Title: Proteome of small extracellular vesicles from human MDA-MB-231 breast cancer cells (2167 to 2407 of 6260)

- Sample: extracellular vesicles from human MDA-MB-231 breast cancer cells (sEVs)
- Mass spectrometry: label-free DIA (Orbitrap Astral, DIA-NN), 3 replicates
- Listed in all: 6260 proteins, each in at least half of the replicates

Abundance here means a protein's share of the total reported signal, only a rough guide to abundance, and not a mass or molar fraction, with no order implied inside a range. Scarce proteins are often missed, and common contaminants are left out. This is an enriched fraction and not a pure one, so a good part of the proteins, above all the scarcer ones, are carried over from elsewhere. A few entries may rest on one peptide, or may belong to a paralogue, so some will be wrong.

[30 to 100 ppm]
Abl interactor 2 (ABI2): usual location: cytoplasm and nucleus; Actin-related protein 10 (ACTR10): usual location: cytoplasm and cytoskeleton; Gamma-adducin (ADD3): usual location: cytoplasm and cytoskeleton; Beta-2 adrenergic receptor (ADRB2): usual location: cell membrane and early endosome; Aldo-keto reductase family 1 member B10 (AKR1B10): usual location: lysosome and secreted; Anaphase-promoting complex subunit 4 (ANAPC4): usual location: nucleus; Anaphase-promoting complex subunit 7 (ANAPC7): usual location: cytoplasm and cytoskeleton; Rho GTPase-activating protein 29 (ARHGAP29); Rho GTPase-activating protein 35 (ARHGAP35): usual location: cytoplasm and cytoskeleton; Rho guanine nucleotide exchange factor 7 (ARHGEF7): usual location: cell junction and focal adhesion; Autophagy-related protein 2 homolog A (ATG2A): usual location: preautophagosomal structure membrane and lipid droplet; Phospholipid-transporting ATPase IG (ATP11C): usual location: cell membrane and endoplasmic reticulum; Sarcoplasmic/endoplasmic reticulum calcium ATPase 2 (ATP2A2): usual location: endoplasmic reticulum and sarcoplasmic reticulum membrane; Beta-1,4-glucuronyltransferase 1 (B4GAT1): usual location: Golgi; BRCA2 and CDKN1A-interacting protein (BCCIP): usual location: nucleus and cytoplasm; Dual E2 ubiquitin-conjugating enzyme/E3 ubiquitin-protein ligase BIRC6 (BIRC6): usual location: Golgi and endosome; Bone morphogenetic protein 1 (BMP1): usual location: Golgi and secreted; Ribosome biogenesis protein BRX1 homolog (BRIX1): usual location: nucleus and nucleolus; UPF0696 protein C11orf68 (C11orf68); Glycoprotein-N-acetylgalactosamine 3-beta-galactosyltransferase 1 (C1GALT1): usual location: membrane; Complement C1q tumor necrosis factor-related protein 3 (C1QTNF3): usual location: secreted; Carbonic anhydrase 12 (CA12): usual location: membrane and cell membrane; Calumenin (CALU): usual location: endoplasmic reticulum and Golgi; Calcium/calmodulin-dependent protein kinase type II subunit gamma (CAMK2G): usual location: sarcoplasmic reticulum membrane; Probable cysteine--tRNA ligase, mitochondrial (CARS2): usual location: mitochondrion; Core-binding factor subunit beta (CBFB): usual location: nucleus; Coiled-coil domain-containing protein 93 (CCDC93): usual location: early endosome; Lymphocyte function-associated antigen 3 (CD58): usual location: cell membrane.
Cyclin-dependent kinase 9 (CDK9): usual location: nucleus and cytoplasm; Choline/ethanolaminephosphotransferase 1 (CEPT1): usual location: endoplasmic reticulum and nucleus; Cofilin-2 (CFL2): usual location: nucleus and cytoplasm; Chitinase domain-containing protein 1 (CHID1): usual location: secreted and lysosome; Protein CIP2A (CIP2A): usual location: cytoplasm and chromosome; N-acylneuraminate cytidylyltransferase (CMAS): usual location: nucleus; Metal transporter CNNM4 (CNNM4): usual location: cell membrane; Conserved oligomeric Golgi complex subunit 2 (COG2): usual location: Golgi; Conserved oligomeric Golgi complex subunit 6 (COG6): usual location: Golgi; Collagen alpha-1(IV) chain (COL4A1): usual location: secreted and extracellular space; COP9 signalosome complex subunit 8 (COPS8): usual location: cytoplasm and nucleus; Cleavage and polyadenylation specificity factor subunit 2 (CPSF2): usual location: nucleus; Casein kinase I isoform gamma-1 (CSNK1G1): usual location: cytoplasm; Cleavage stimulation factor subunit 1 (CSTF1): usual location: nucleus; CTD nuclear envelope phosphatase 1 (CTDNEP1): usual location: endoplasmic reticulum and nucleus; Carboxy-terminal domain RNA polymerase II polypeptide A small phosphatase 2 (CTDSP2): usual location: nucleus; Pro-cathepsin H (CTSH): usual location: lysosome; Cullin-3 (CUL3): usual location: nucleus and Golgi; L-xylulose reductase (DCXR): usual location: membrane; Epithelial discoidin domain-containing receptor 1 (DDR1): usual location: cell membrane and secreted; ATP-dependent RNA helicase DDX19A (DDX19A): usual location: cytoplasm and nucleus; Probable ATP-dependent RNA helicase DDX47 (DDX47): usual location: nucleus and nucleolus; Dehydrogenase/reductase SDR family member 11 (DHRS11): usual location: secreted; Putative ATP-dependent RNA helicase DHX57 (DHX57); Dihydrolipoyllysine-residue acetyltransferase component of pyruvate dehydrogenase complex, mitochondrial (DLAT): usual location: mitochondrion; DnaJ homolog subfamily C member 13 (DNAJC13): usual location: early endosome and early endosome membrane; Dolichol-phosphate mannosyltransferase subunit 1 (DPM1): usual location: endoplasmic reticulum; Dipeptidyl peptidase 3 (DPP3): usual location: cytoplasm and cytosol.
Developmentally-regulated GTP-binding protein 1 (DRG1): usual location: nucleus and cytoplasm; Eukaryotic translation initiation factor 3 subunit J (EIF3J): usual location: cytoplasm; Zinc phosphodiesterase ELAC protein 2 (ELAC2): usual location: mitochondrion and nucleus; Elongin-C (ELOC): usual location: nucleus; Endonuclease domain-containing 1 protein (ENDOD1): usual location: secreted; ERO1-like protein alpha (ERO1A): usual location: endoplasmic reticulum and Golgi; Endoplasmic reticulum resident protein 29 (ERP29): usual location: endoplasmic reticulum and melanosome; Electron transfer flavoprotein subunit beta (ETFB): usual location: mitochondrion; Exocyst complex component 6B (EXOC6B); Exosome complex component RRP4 (EXOSC2): usual location: cytoplasm and nucleus; Coagulation factor XIII A chain (F13A1): usual location: cytoplasm and secreted; 40-kDa huntingtin-associated protein (F8A1): usual location: cytoplasm and nucleus; Protein FAM177A1 (FAM177A1); Protein FAM234A (FAM234A): usual location: membrane; rRNA 2'-O-methyltransferase fibrillarin (FBL): usual location: nucleus and nucleolus; Fibulin-7 (FBLN7): usual location: secreted and extracellular space; Fibroblast growth factor receptor 1 (FGFR1): usual location: cell membrane and nucleus; Fibromodulin (FMOD): usual location: secreted and extracellular space; tRNA (cytidine(32)/guanosine(34)-2'-O)-methyltransferase (FTSJ1): usual location: cytoplasm and nucleus; Alpha-(1,6)-fucosyltransferase (FUT8): usual location: Golgi; Frizzled-6 (FZD6): usual location: membrane and cell membrane; Growth/differentiation factor 15 (GDF15): usual location: secreted; Glutamine--fructose-6-phosphate aminotransferase [isomerizing] 2 (GFPT2); Glucose-induced degradation protein 8 homolog (GID8): usual location: cytoplasm and nucleus; Glycosyltransferase 8 domain-containing protein 1 (GLT8D1): usual location: membrane; GMP reductase 2 (GMPR2); Golgi integral membrane protein 4 (GOLIM4): usual location: Golgi and endosome membrane; Golgi-associated PDZ and coiled-coil motif-containing protein (GOPC): usual location: cytoplasm and Golgi.
Glypican-6 (GPC6): usual location: cell membrane and secreted; Gasdermin-E (GSDME): usual location: cell membrane and cytoplasm; GTP-binding protein 2 (GTPBP2); GTP-binding protein 4 (GTPBP4): usual location: nucleus and nucleolus; Histone H1.5 (H1-5): usual location: nucleus and chromosome; Histone H2B type 1-K (H2BC12): usual location: nucleus and chromosome; Heme-binding protein 1 (HEBP1): usual location: cytoplasm; Hereditary hemochromatosis protein (HFE): usual location: cell membrane; Probable ATP-dependent DNA helicase HFM1 (HFM1); Protein HID1 (HID1): usual location: cytoplasm and Golgi; Heterogeneous nuclear ribonucleoprotein F (HNRNPF): usual location: nucleus and nucleoplasm; BLOC-2 complex member HPS6 (HPS6): usual location: microsome membrane and cytoplasm; 3-hydroxyacyl-CoA dehydrogenase type-2 (HSD17B10): usual location: mitochondrion; Putative endoplasmin-like protein (HSP90B2P); Heat shock 70 kDa protein 14 (HSPA14): usual location: cytoplasm and cytosol; Hsp70-binding protein 1 (HSPBP1); Hyccin (HYCC1): usual location: cytoplasm and cytosol; Interleukin-13 receptor subunit alpha-1 (IL13RA1): usual location: membrane; Interleukin-4 receptor subunit alpha (IL4R): usual location: cell membrane and secreted; U3 small nucleolar ribonucleoprotein protein IMP3 (IMP3): usual location: nucleus and nucleolus; Protein JTB (JTB): usual location: membrane and mitochondrion; Krev interaction trapped protein 1 (KRIT1): usual location: cytoplasm and cytoskeleton; Kinectin (KTN1): usual location: endoplasmic reticulum; RNA polymerase-associated protein LEO1 (LEO1): usual location: nucleus; Galectin-8 (LGALS8): usual location: cytoplasmic vesicle and cytoplasm; Lamin-B1 (LMNB1): usual location: nucleus; Leucine-rich repeat-containing protein 15 (LRRC15): usual location: cell membrane; Leucine-rich repeat-containing protein 40 (LRRC40).
U6 snRNA-associated Sm-like protein LSm3 (LSM3): usual location: nucleus; Cation-dependent mannose-6-phosphate receptor (M6PR): usual location: lysosome; E3 ubiquitin-protein ligase MARCHF3 (MARCHF3): usual location: cytoplasmic vesicle membrane and early endosome membrane; Mannan-binding lectin serine protease 1 (MASP1): usual location: secreted; NAD-dependent malic enzyme, mitochondrial (ME2): usual location: mitochondrion; Methyl-CpG-binding protein 2 (MECP2): usual location: nucleus; Molybdate-anion transporter (MFSD5): usual location: cell membrane; MHC class I polypeptide-related sequence A (MICA): usual location: cell membrane and cytoplasm; [F-actin]-monooxygenase MICAL2 (MICAL2): usual location: nucleus and cytoplasm; MHC class I polypeptide-related sequence B (MICB): usual location: cell membrane; Small ribosomal subunit protein uS17m (MRPS17): usual location: mitochondrion; Protein misato homolog 1 (MSTO1): usual location: mitochondrion and cytoplasm; Protein LYRIC (MTDH): usual location: endoplasmic reticulum and nucleus; Phosphatidylinositol-3,5-bisphosphate 3-phosphatase MTMR2 (MTMR2): usual location: cytoplasm and early endosome membrane; Diphosphomevalonate decarboxylase (MVD): usual location: cytoplasm; Myosin light chain 1/3, skeletal muscle isoform (MYL1); N-alpha-acetyltransferase 10 (NAA10): usual location: cytoplasm and nucleus; NAD kinase 2, mitochondrial (NADK2): usual location: mitochondrion; Gamma-soluble NSF attachment protein (NAPG): usual location: membrane and Golgi; Adaptin ear-binding coat-associated protein 2 (NECAP2): usual location: cytoplasmic vesicle and clathrin-coated vesicle membrane; Serine/threonine-protein kinase Nek9 (NEK9): usual location: cytoplasm and nucleus; Negative elongation factor C/D (NELFCD): usual location: nucleus; Transcriptional repressor NF-X1 (NFX1): usual location: nucleus; Nidogen-1 (NID1): usual location: secreted and extracellular space; Nardilysin (NRDC): usual location: mitochondrion and cell projection; Nuclear respiratory factor 1 (NRF1): usual location: nucleus; Nucleobindin-1 (NUCB1): usual location: Golgi and cytoplasm; Cleavage and polyadenylation specificity factor subunit 5 (NUDT21): usual location: nucleus and cytoplasm.
Nuclear pore complex protein Nup107 (NUP107): usual location: nucleus and nuclear pore complex; Nuclear pore complex protein Nup85 (NUP85): usual location: nucleus and nuclear pore complex; Out at first protein homolog (OAF); Inositol polyphosphate 5-phosphatase OCRL (OCRL): usual location: cytoplasmic vesicle and phagosome membrane; Polyadenylate-binding protein 3 (PABPC3): usual location: cytoplasm; Lymphokine-activated killer T-cell-originated protein kinase (PBK); Protein disulfide-isomerase A4 (PDIA4): usual location: endoplasmic reticulum and melanosome; N-acetylmuramoyl-L-alanine amidase (PGLYRP2): usual location: secreted and membrane; Phosphoacetylglucosamine mutase (PGM3); Phosphorylase b kinase regulatory subunit alpha, skeletal muscle isoform (PHKA1): usual location: cell membrane; Phosphatidylinositol 4-phosphate 5-kinase type-1 alpha (PIP5K1A): usual location: cell membrane and cytoplasm; Presequence protease, mitochondrial (PITRM1): usual location: mitochondrion; 1-phosphatidylinositol 4,5-bisphosphate phosphodiesterase delta-3 (PLCD3): usual location: membrane and cytoplasm; 1-phosphatidylinositol 4,5-bisphosphate phosphodiesterase gamma-1 (PLCG1): usual location: cell projection and lamellipodium; Procollagen-lysine,2-oxoglutarate 5-dioxygenase 2 (PLOD2): usual location: rough endoplasmic reticulum membrane; DNA polymerase delta catalytic subunit (POLD1): usual location: nucleus; NADPH--cytochrome P450 reductase (POR): usual location: endoplasmic reticulum; Peptidyl-prolyl cis-trans isomerase D (PPID): usual location: cytoplasm and nucleus; Thioredoxin-dependent peroxide reductase, mitochondrial (PRDX3): usual location: mitochondrion and cytoplasm; Glucosidase 2 subunit beta (PRKCSH): usual location: endoplasmic reticulum; Protein arginine N-methyltransferase 3 (PRMT3): usual location: cytoplasm and cytosol; U4/U6 small nuclear ribonucleoprotein Prp31 (PRPF31): usual location: nucleus and cajal body; Proteasome assembly chaperone 1 (PSMG1): usual location: cytoplasm and endoplasmic reticulum; Focal adhesion kinase 1 (PTK2): usual location: cell junction and focal adhesion; Tyrosine-protein phosphatase non-receptor type 14 (PTPN14): usual location: cytoplasm and cytoskeleton; Receptor-type tyrosine-protein phosphatase S (PTPRS): usual location: cell membrane and cell projection; Pumilio homolog 1 (PUM1): usual location: cytoplasm and p-body; Ras-related protein Rab-4A (RAB4A): usual location: membrane and cytoplasm.
Ras-related protein Rab-4B (RAB4B): usual location: cell membrane and early endosome membrane; Guanine nucleotide exchange factor MSS4 (RABIF); Rab-like protein 3 (RABL3); RNA-binding protein 12 (RBM12): usual location: nucleus; Retinol dehydrogenase 14 (RDH14); Reticulophagy regulator 3 (RETREG3): usual location: endoplasmic reticulum; Regucalcin (RGN): usual location: cytoplasm; Inactive rhomboid protein 1 (RHBDF1): usual location: endoplasmic reticulum and Golgi; Rho-related GTP-binding protein RhoD (RHOD): usual location: cell membrane and early endosome; E3 ubiquitin-protein ligase RNF13 (RNF13): usual location: endoplasmic reticulum and late endosome membrane; E3 ubiquitin-protein ligase RNF130 (RNF130): usual location: membrane and cytoplasm; E3 ubiquitin-protein ligase RNFT2 (RNFT2): usual location: membrane; RNA-binding protein RO60 (RO60): usual location: cytoplasm; Roundabout homolog 1 (ROBO1): usual location: cell membrane and cell projection; Rho-associated protein kinase 2 (ROCK2): usual location: cytoplasm and cell membrane; RNA polymerase II-associated protein 3 (RPAP3); Regulation of nuclear pre-mRNA domain-containing protein 1B (RPRD1B): usual location: nucleus; Small ribosomal subunit protein uS19 (RPS15): usual location: cytoplasm; Ras-related GTP-binding protein A (RRAGA): usual location: cytoplasm and nucleus; RNA transcription, translation and transport factor protein (RTRAF): usual location: nucleus and cytoplasm; RUN and FYVE domain-containing protein 2 (RUFY2): usual location: nucleus; Secernin-1 (SCRN1): usual location: cytoplasm; Protein SEC13 homolog (SEC13): usual location: cytoplasmic vesicle and copii-coated vesicle membrane; Septin-10 (SEPTIN10): usual location: cytoplasm and cytoskeleton; Serpin B9 (SERPINB9): usual location: cytoplasm; Actin-histidine N-methyltransferase (SETD3): usual location: cytoplasm and nucleus; Phosphatidylcholine:ceramide cholinephosphotransferase 1 (SGMS1): usual location: Golgi; Endophilin-B2 (SH3GLB2): usual location: cytoplasm.
SH3 domain-containing kinase-binding protein 1 (SH3KBP1): usual location: cytoplasm and cytoskeleton; Leucine-rich repeat protein SHOC-2 (SHOC2): usual location: cytoplasm and nucleus; NAD-dependent protein deacetylase sirtuin-1 (SIRT1): usual location: nucleus and pml body; Superkiller complex protein 3 (SKIC3): usual location: cytoplasm and nucleus; Monocarboxylate transporter 13 (SLC16A13): usual location: Golgi and cell membrane; Solute carrier family 23 member 2 (SLC23A2): usual location: cell membrane; Solute carrier family 2, facilitated glucose transporter member 12 (SLC2A12): usual location: cell membrane and endomembrane system; Proton-coupled folate transporter (SLC46A1): usual location: cell membrane and apical cell membrane; Sodium bicarbonate cotransporter 3 (SLC4A7): usual location: basolateral cell membrane and apical cell membrane; Sodium- and chloride-dependent glycine transporter 1 (SLC6A9): usual location: cell membrane; Survival motor neuron protein (SMN1): usual location: nucleus and gem; Synaptosomal-associated protein 29 (SNAP29): usual location: cytoplasm and Golgi; Small nuclear ribonucleoprotein E (SNRPE): usual location: cytoplasm and cytosol; Putative small nuclear ribonucleoprotein G-like protein 15 (SNRPGP15): usual location: nucleus; Superoxide dismutase [Cu-Zn] (SOD1): usual location: cytoplasm and nucleus; Signal peptidase complex subunit 1 (SPCS1): usual location: endoplasmic reticulum; Sulfiredoxin-1 (SRXN1): usual location: cytoplasm; Stomatin-like protein 1 (STOML1): usual location: membrane and late endosome membrane; Striatin (STRN): usual location: cytoplasm and membrane; Sulfotransferase 1C4 (SULT1C4): usual location: cytoplasm and cytosol; Transcription elongation factor SPT5 (SUPT5H): usual location: nucleus; TBC1 domain family member 15 (TBC1D15): usual location: cytoplasm; TBC1 domain family member 9B (TBC1D9B): usual location: membrane; Teneurin-3 (TENM3): usual location: cell membrane and cell projection; Probable tRNA(His) guanylyltransferase (THG1L): usual location: cytoplasm and mitochondrion; Transmembrane channel-like protein 6 (TMC6): usual location: endoplasmic reticulum and Golgi; 182 kDa tankyrase-1-binding protein (TNKS1BP1): usual location: nucleus and cytoplasm; E3 ubiquitin-protein ligase TRIM13 (TRIM13): usual location: endoplasmic reticulum.
tRNA (guanine(26)-N(2))-dimethyltransferase (TRMT1): usual location: mitochondrion and nucleus; Translin (TSN): usual location: cytoplasm and nucleus; Tetratricopeptide repeat protein 1 (TTC1); Thymidylate synthase (TYMS): usual location: nucleus and cytoplasm; U2 snRNP-associated SURP motif-containing protein (U2SURP): usual location: nucleus; Ubiquitin-conjugating enzyme E2 Z (UBE2Z): usual location: cytoplasm and nucleus; Ubiquitin-fold modifier 1 (UFM1): usual location: nucleus and cytoplasm; UL16-binding protein 2 (ULBP2): usual location: cell membrane and endoplasmic reticulum; Serine/threonine-protein kinase ULK3 (ULK3): usual location: cytoplasm; UBAP1-MVB12-associated (UMA)-domain containing protein 1 (UMAD1); U3 small nucleolar RNA-associated protein 18 homolog (UTP18): usual location: nucleus and nucleolus; Vasodilator-stimulated phosphoprotein (VASP): usual location: cytoplasm and cytoskeleton; Vacuolar protein sorting-associated protein 11 homolog (VPS11): usual location: endosome and late endosome membrane; Vacuolar protein sorting-associated protein 45 (VPS45): usual location: Golgi and endosome membrane; Ribosome biogenesis protein WDR12 (WDR12): usual location: nucleus and nucleolus; WD repeat-containing protein 44 (WDR44): usual location: cytoplasm and cytosol; Xaa-Pro aminopeptidase 1 (XPNPEP1): usual location: cytoplasm and cytosol.